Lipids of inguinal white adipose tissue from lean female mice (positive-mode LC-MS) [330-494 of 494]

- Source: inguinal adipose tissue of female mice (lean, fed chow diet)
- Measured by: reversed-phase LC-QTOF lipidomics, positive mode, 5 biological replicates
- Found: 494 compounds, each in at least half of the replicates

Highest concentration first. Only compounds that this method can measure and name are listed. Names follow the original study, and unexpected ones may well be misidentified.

330. TG 45:7
331. TG 10:0_8:0_8:0
332. TG 65:5
333. DG 17:1_18:2
334. DG 38:5
335. TG 50:8
336. DG 18:1_22:6
337. CE 15:0
338. DG 15:0_18:2
339. TG 51:7
340. DG 14:0_16:0
341. SM 18:1;O2/20:0
342. TG 62:9
343. LPC 18:2
344. DG 16:0_17:1
345. DG 16:0_18:0
346. DG 44:12
347. TG 64:10
348. HexCer 18:1;O2/24:0;O
349. TG 68:4
350. HexCer 18:1;O2/24:1
351. SM 18:0;O2/16:0
352. TG 64:7
353. Cer 18:1;O2/24:1
354. DG 14:1_18:2
355. TG 10:0_10:0_8:0
356. TG 66:6
357. TG 64:6
358. TG 64:9
359. TG 62:0
360. DG 14:0_16:1
361. LPC 18:1
362. HexCer 18:1;O2/22:0;O
363. TG 47:5
364. DG 17:0_18:1
365. HexCer 18:1;O2/22:0
366. Cer 18:2;O2/24:0
367. DG 19:1_18:2
368. DG 18:2_19:0
369. Cer 18:1;O2/24:2 or Cer 18:2;O2/24:1
370. DG 18:2_22:6
371. DG 37:2
372. SM 36:2;O2
373. Cer 18:1;O2/16:0
374. DG 48:1
375. DG 39:3
376. TG 64:8
377. DG 35:2
378. DG 38:1
379. DG 38:4
380. DG 18:1_22:5
381. DG 18:1_22:4
382. Cer 18:1;O2/24:0
383. DG 37:3
384. DG 39:4
385. HexCer 18:0;O2/24:0
386. DG 37:4
387. SM 18:0;O2/24:1
388. HexCer 18:1;O2/23:0
389. SM 18:1;O2/21:0
390. DG 42:6
391. LPC 20:4
392. SM 40:2;O2
393. HexCer 18:1;O2/20:0;O
394. DG 35:3
395. DG 12:0_18:2
396. SM 18:0;O2/22:0
397. SM 34:2;O2
398. HexCer 18:1;O2/20:0
399. Cer 18:1;O2/22:0
400. DG 40:3
401. DG 40:6
402. DG 48:2
403. DG 40:2
404. DG 39:2
405. DG 41:3
406. HexCer 18:0;O2/22:0
407. SM 41:2;O2
408. Cer 18:2;O2/22:0 or Cer 18:1;O2/22:1
409. Cer 18:1;O2/23:0
410. SM 33:1;O2
411. DG 42:3
412. DG 28:1
413. DG 34:5
414. DG 38:2
415. SM 18:0;O2/24:0
416. DG 42:11
417. CAR 16:0
418. Cer 18:2;O2/23:0
419. HexCer 18:0;O2/24:1
420. SM 18:0;O2/18:0
421. DG 33:1
422. DG 37:1
423. DG 34:4
424. HexCer 18:1;O2/18:0
425. DG 42:7
426. Cer 18:1;O2/18:0
427. DG 35:1
428. DG 42:8
429. DG 42:4
430. DG 33:0
431. CAR 18:1
432. DG 31:0
433. SM 18:1;O2/17:0
434. DG 40:4
435. DG 42:2
436. Cer 18:0;O2/16:0
437. DG 31:1
438. SM 18:0;O2/20:0
439. CAR 18:2
440. DG 41:2
441. DG 28:2
442. Cer 18:0;O2/24:1
443. DG 39:1
444. HexCer 18:0;O2/20:0
445. CE 15:1
446. LPC 22:6
447. DG 35:0
448. LPC 15:1
449. LPC 16:1
450. SM 43:2;O2
451. LPC 17:0
452. CAR 18:0
453. HexCer 18:1;O2/16:0
454. DG 40:5
455. LPC 19:0
456. DG 37:5
457. DG 32:4
458. LPC 24:0
459. DG 34:3
460. HexCer 18:0;O2/18:0
461. CAR 14:0
462. Cer 18:1;O2/20:0
463. Cer 18:2;O2/16:0
464. LPC 15:0
465. Cer 18:2;O2/18:0
466. CAR 16:1
467. Cer 18:2;O2/24:2
468. Cer 18:0;O2/20:0
469. DG 42:1
470. SM 32:1;O2
471. LPC 20:1
472. Cer 18:0;O2/18:0
473. SM 44:2;O2
474. SM 44:3;O2
475. Cer 18:0;O2/24:0
476. Cer 18:0;O2/22:0
477. CAR 14:1
478. Cer 18:0;O2/23:0
479. LPC 20:3
480. LPC 20:0
481. Cer 18:2;O2/20:0
482. CAR 18:0;OH
483. SPB 18:1;O2
484. CAR 20:1
485. Cer 18:1;O2/17:0
486. HexCer 18:0;O2/16:0
487. CAR 18:1;OH
488. CAR 20:2
489. SPB 18:0;O2
490. Cer 18:0;O2/18:1
491. CAR 16:0;OH
492. Cer 18:1;O2/14:0
493. HexCer 18:0;O2/17:0
494. SM 32:0;O2